Errfi1 (ERBB receptor feedback inhibitor 1), Mus musculus

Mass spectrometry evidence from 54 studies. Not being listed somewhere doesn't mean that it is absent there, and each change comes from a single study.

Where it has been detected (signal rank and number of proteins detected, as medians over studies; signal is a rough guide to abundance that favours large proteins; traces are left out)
- lung adenocarcinoma cells — no. 2200 of 5500 (1 study)
- fetal liver HSPCs — no. 2000 of 3800 (1 study)
- liver — no. 2900 of 5900 (37 studies, middle half 2500 to 3700)
- primary myoblasts — no. 3100 of 6000 (1 study)
- colon epithelial cells — no. 3000 of 4700 (1 study)
- pancreatic cancer cells — no. 3800 of 7100 (1 study)
- kidney — no. 4300 of 8200 (2 studies, 4000 to 4500)
- hepatocytes — no. 4700 of 7600 (3 studies, 950 to 5000)
- brain — no. 5600 of 11000 (1 study)
- hepatoma cells — no. 5600 of 8600 (1 study)

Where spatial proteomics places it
- cytoplasm — liver

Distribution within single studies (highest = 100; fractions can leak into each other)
- liver 100, kidney 70, brain 45
- liver 100, kidney 55, lung 13

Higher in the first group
- mouse EPP2 pancreatic cancer cells with doxycycline-induced Cas9 | Ctu1 knockout vs control, both DMSO | 1.5-fold (n=5)
- mouse EPP2 pancreatic cancer cells with doxycycline-induced Cas9 | Elp3 knockout vs control, both DMSO | 1.7-fold (n=5)
- mouse EPP2 pancreatic cancer cells with doxycycline-induced Cas9 | 50 nM rapamycin (40 h) vs DMSO in control cells | 1.9-fold (n=5)
- mouse EPP2 pancreatic cancer cells with doxycycline-induced Cas9 | 50 nM rapamycin (40 h) vs DMSO in Ctu1 knockout cells | 1.5-fold (n=5)
- organic phase (non-RNA-bound) protein fraction (OOPS) of mouse iKras pancreatic ductal adenocarcinoma cells | Kras G12D induction (doxycycline 24 h) vs uninduced | 5.4-fold (n=8)
- liver of male C57BL/6J mice | cold (5 °C) vs thermoneutral (30 °C), 3 weeks | 1.7-fold (n=8)
- cultured primary mouse mast cells | IL-4 vs untreated | 2.4-fold (n=4)

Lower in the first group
- TRF2ts Trf2-/-;p53-/- mouse embryonic fibroblasts | LB100 vs control shRNA without drug, both after 3 h telomere uncapping at 37 °C | 2.1-fold (n=3)
- liver of adult Nr3c1 fl/fl mice | hepatocyte GR knockout vs GFP control, unfed at zeitgeber time 12 | 2.1-fold (n=6)
- liver of mice | liver-specific Lonp1 knockout vs wild type | 1.6-fold (n=3)
- cultured primary mouse mast cells | IgE and IL-33 vs untreated | quantified only in untreated (n=4)
- cultured primary mouse mast cells | IL-4 and IL-33 vs untreated | 1.9-fold (n=4)
- primary hepatocytes isolated from liver of adult male C57BL/6NTac mice and 2D-cultured vs liver of adult male C57BL/6NTac mice | 24 h 2D culture of primary hepatocytes vs whole liver | 2.6-fold (n=8)

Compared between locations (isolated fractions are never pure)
- Mus musculus | kidney vs brain | 1.5-fold higher (n=2)
- Mus musculus nuclear extract | kidney vs liver, ZT10 | 4.4-fold lower (n=3)
- Mus musculus | liver vs brain | 2.2-fold higher (n=2)
- Mus musculus nuclear extract | lung vs liver, ZT7 | 6.4-fold lower (n=3)

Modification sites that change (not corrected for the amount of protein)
- S214 phosphorylation (Q99JZ7): mouse NMuMG mammary epithelial cells stably expressing the indicated construct | Fgfr2 lacking exon 18 overexpression vs GFP | quantified only in Fgfr2-dE18 (n=4)
- S214 phosphorylation (Q99JZ7): mouse NMuMG mammary epithelial cells stably expressing the indicated construct | Fgfr2 lacking exon 18 vs full-length Fgfr2 | quantified only in Fgfr2-dE18 (n=4)
- S249 phosphorylation (Q99JZ7): mouse 3T3-L1 adipocytes differentiated in culture | chronic insulin vs untreated, both insulin-stimulated | 1.9-fold higher (n=4)
- S249 phosphorylation (Q99JZ7): mouse 3T3-L1 adipocytes differentiated in culture | dexamethasone vs untreated, both insulin-stimulated | 6.4-fold higher (n=4)
- S251 phosphorylation (Q99JZ7): mouse 3T3-L1 adipocytes differentiated in culture | chronic insulin vs untreated, both insulin-stimulated | 1.9-fold higher (n=4)
- S251 phosphorylation (Q99JZ7): mouse 3T3-L1 adipocytes differentiated in culture | dexamethasone vs untreated, both insulin-stimulated | 6.2-fold higher (n=4)
- S251 phosphorylation (Q99JZ7): mouse 3T3-L1 adipocytes differentiated in culture | dexamethasone vs untreated, both unstimulated | 7.2-fold higher (n=4)
- S251 phosphorylation (Q99JZ7): hippocampus of adult male C57BL/6N mice | pilocarpine-induced status epilepticus vs mock treatment, both 4 h after, diazepam given to both | 1.6-fold higher (n=4)
- S251 phosphorylation (Q99JZ7): hippocampus of adult male C57BL/6N mice | pilocarpine-induced status epilepticus vs mock treatment, both 24 h after, diazepam given to both | 2.1-fold higher (n=4)
- S251 phosphorylation (Q99JZ7): mouse NIH3T3 cell clones stably expressing human Erk1 | day 3 vs day 1 after plating, wild-type Erk1 | 3.2-fold higher (n=3)
- S251 phosphorylation (Q99JZ7): mouse NIH3T3 cell clones stably expressing human Erk1 | BVD-523 vs no inhibitor, wild-type Erk1, day 3 | 5.4-fold lower (n=3)
- S251 phosphorylation (Q99JZ7): mouse NIH3T3 cell clones stably expressing human Erk1 | BVD-523 vs no inhibitor, Erk1 R84S, day 3 | 3.9-fold lower (n=3)
- S251 phosphorylation (Q99JZ7): mouse NMuMG mammary epithelial cells stably expressing the indicated construct | full-length Fgfr2 overexpression vs GFP | 1.9-fold higher (n=4)
- S251 phosphorylation (Q99JZ7): mouse NMuMG mammary epithelial cells stably expressing the indicated construct | Fgfr2 lacking exon 18 overexpression vs GFP | 7.5-fold higher (n=4)
- S251 phosphorylation (Q99JZ7): mouse NMuMG mammary epithelial cells stably expressing the indicated construct | Fgfr2 lacking exon 18 vs full-length Fgfr2 | 3.8-fold higher (n=4)
- S251 phosphorylation (Q99JZ7): mouse NMuMG mammary epithelial cells stably expressing the indicated construct | Fgfr2 lacking exon 18 fused to Bicc1 vs full-length Fgfr2 fused to Bicc1 | 1.6-fold higher (n=3)
- S301 phosphorylation (Q99JZ7): mouse NIH3T3 cell clones stably expressing human Erk1 | day 3 vs day 1 after plating, wild-type Erk1 | 3.9-fold higher (n=3)
- S301 phosphorylation (Q99JZ7): mouse NIH3T3 cell clones stably expressing human Erk1 | BVD-523 vs no inhibitor, wild-type Erk1, day 3 | 5.4-fold lower (n=3)
- S301 phosphorylation (Q99JZ7): mouse NIH3T3 cell clones stably expressing human Erk1 | BVD-523 vs no inhibitor, Erk1 R84S, day 3 | 2.7-fold lower (n=3)
- S301 phosphorylation (Q99JZ7): mouse NMuMG mammary epithelial cells stably expressing the indicated construct | full-length Fgfr2 overexpression vs GFP | 1.9-fold higher (n=4)
- S301 phosphorylation (Q99JZ7): mouse NMuMG mammary epithelial cells stably expressing the indicated construct | Fgfr2 lacking exon 18 overexpression vs GFP | 5.6-fold higher (n=4)
- S301 phosphorylation (Q99JZ7): mouse NMuMG mammary epithelial cells stably expressing the indicated construct | Fgfr2 lacking exon 18 vs full-length Fgfr2 | 2.9-fold higher (n=4)
- S301 phosphorylation (Q99JZ7): mouse NMuMG mammary epithelial cells stably expressing the indicated construct | Fgfr2 lacking exon 18 fused to Bicc1 vs full-length Fgfr2 fused to Bicc1 | 1.6-fold higher (n=3)
- S368 phosphorylation (Q99JZ7): hippocampus of adult male C57BL/6N mice | pilocarpine-induced status epilepticus vs mock treatment, both 4 h after, diazepam given to both | 1.8-fold higher (n=4)
- S368 phosphorylation (Q99JZ7): hippocampus of adult male C57BL/6N mice | pilocarpine-induced status epilepticus vs mock treatment, both 24 h after, diazepam given to both | 2.2-fold higher (n=4)
- S368 phosphorylation (Q99JZ7): mouse NMuMG mammary epithelial cells stably expressing the indicated construct | Fgfr2 lacking exon 18 fused to Bicc1 vs full-length Fgfr2 fused to Bicc1 | 2-fold higher (n=3)
- S460 phosphorylation (Q99JZ7): 3T3-L1 adipocytes differentiated in culture from fibroblasts | BCNU and auranofin (2 h) vs untreated, both stimulated with insulin | 1.7-fold higher (n=4)
- S460 phosphorylation (Q99JZ7): 3T3-L1 adipocytes differentiated in culture from fibroblasts | insulin stimulation vs no insulin, both untreated | quantified only in control insulin (n=4)
- S460 phosphorylation (Q99JZ7): mouse 3T3-L1 adipocytes differentiated in culture | insulin (100 nM, 10 min) vs no insulin, in control cells | 8.2-fold higher (n=6)
- S460 phosphorylation (Q99JZ7): mouse 3T3-L1 adipocytes differentiated in culture | insulin (100 nM, 10 min) vs no insulin, in dexamethasone-treated cells | 17-fold higher (n=4)
- S460 phosphorylation (Q99JZ7): mouse 3T3-L1 adipocytes differentiated in culture | insulin (100 nM, 10 min) vs no insulin, in antimycin A-treated cells | 4.3-fold lower (n=4)
- S460 phosphorylation (Q99JZ7): mouse 3T3-L1 adipocytes differentiated in culture | dexamethasone vs untreated, both insulin-stimulated | 11-fold higher (n=4); this study has 2 more such comparisons
- S460 phosphorylation (Q99JZ7): mouse NMuMG mammary epithelial cells stably expressing the indicated construct | Fgfr2 lacking exon 18 overexpression vs GFP | quantified only in Fgfr2-dE18 (n=4)
- S460 phosphorylation (Q99JZ7): mouse NMuMG mammary epithelial cells stably expressing the indicated construct | Fgfr2 lacking exon 18 fused to Bicc1 vs full-length Fgfr2 fused to Bicc1 | 2.6-fold higher (n=3)
- S72 phosphorylation (Q99JZ7): mouse 3T3-L1 adipocytes differentiated in culture | insulin (100 nM, 10 min) vs no insulin, in control cells | quantified only in control insulin (n=6)
- S72 phosphorylation (Q99JZ7): mouse 3T3-L1 adipocytes differentiated in culture | insulin (100 nM, 10 min) vs no insulin, in dexamethasone-treated cells | quantified only in dex insulin (n=4)
- S72 phosphorylation (Q99JZ7): mouse 3T3-L1 adipocytes differentiated in culture | dexamethasone vs untreated, both insulin-stimulated | 10-fold higher (n=4)
- S72 phosphorylation (Q99JZ7): mouse NMuMG mammary epithelial cells stably expressing the indicated construct | Fgfr2 lacking exon 18 overexpression vs GFP | quantified only in Fgfr2-dE18 (n=4)
- S72 phosphorylation (Q99JZ7): mouse NMuMG mammary epithelial cells stably expressing the indicated construct | Fgfr2 lacking exon 18 vs full-length Fgfr2 | quantified only in Fgfr2-dE18 (n=4)
- T126 phosphorylation (Q99JZ7): mouse NMuMG mammary epithelial cells stably expressing the indicated construct | Fgfr2 lacking exon 18 fused to Bicc1 vs full-length Fgfr2 fused to Bicc1 | 2.1-fold higher (n=3)
- T126 and/or T130 phosphorylation (Q99JZ7): mouse 3T3-L1 adipocytes differentiated in culture | insulin (100 nM, 10 min) vs no insulin, in dexamethasone-treated cells | quantified only in dex insulin (n=4)
- T126 and/or T130 phosphorylation (Q99JZ7): mouse 3T3-L1 adipocytes differentiated in culture | dexamethasone vs untreated, both insulin-stimulated | 4-fold higher (n=4)
- T130 phosphorylation (Q99JZ7): mouse NMuMG mammary epithelial cells stably expressing the indicated construct | Fgfr2 lacking exon 18 overexpression vs GFP | quantified only in Fgfr2-dE18 (n=4)
- T130 phosphorylation (Q99JZ7): mouse NMuMG mammary epithelial cells stably expressing the indicated construct | Fgfr2 lacking exon 18 vs full-length Fgfr2 | quantified only in Fgfr2-dE18 (n=4)
- Y209 phosphotyrosine (Q99JZ7): mouse NMuMG mammary epithelial cells stably expressing the indicated construct | Fgfr2 lacking exon 18 vs full-length Fgfr2 | 2.8-fold higher (n=3)
- Y211 phosphotyrosine (Q99JZ7): mouse NMuMG mammary epithelial cells stably expressing the indicated construct | Fgfr2 lacking exon 18 vs full-length Fgfr2 | 3.8-fold higher (n=3)
- Y297 phosphotyrosine (Q99JZ7): mouse NMuMG mammary epithelial cells stably expressing the indicated construct | Fgfr2 lacking exon 18 vs full-length Fgfr2 | 1.5-fold higher (n=3)
- Y393 phosphorylation (Q99JZ7): mouse NMuMG mammary epithelial cells stably expressing the indicated construct | full-length Fgfr2 overexpression vs GFP | quantified only in Fgfr2-FL (n=4)
- Y393 phosphorylation (Q99JZ7): mouse NMuMG mammary epithelial cells stably expressing the indicated construct | Fgfr2 lacking exon 18 overexpression vs GFP | quantified only in Fgfr2-dE18 (n=4)
- Y393 phosphotyrosine (Q99JZ7): mouse NMuMG mammary epithelial cells stably expressing the indicated construct | Fgfr2 lacking exon 18 vs full-length Fgfr2 | 2.6-fold higher (n=3)
- Y393 phosphorylation (Q99JZ7): mouse NMuMG mammary epithelial cells stably expressing the indicated construct | Fgfr2 lacking exon 18 fused to Bicc1 vs full-length Fgfr2 fused to Bicc1 | 2.1-fold higher (n=3)
- Y394 phosphotyrosine (Q99JZ7): mouse NMuMG mammary epithelial cells stably expressing the indicated construct | Fgfr2 lacking exon 18 vs full-length Fgfr2 | 3.5-fold higher (n=3)
- Y402 phosphotyrosine (Q99JZ7): mouse NMuMG mammary epithelial cells stably expressing the indicated construct | Fgfr2 lacking exon 18 vs full-length Fgfr2 | quantified only in Fgfr2-dE18 (n=3)
- Y409 phosphotyrosine (Q99JZ7): mouse NMuMG mammary epithelial cells stably expressing the indicated construct | Fgfr2 lacking exon 18 vs full-length Fgfr2 | 4-fold higher (n=3)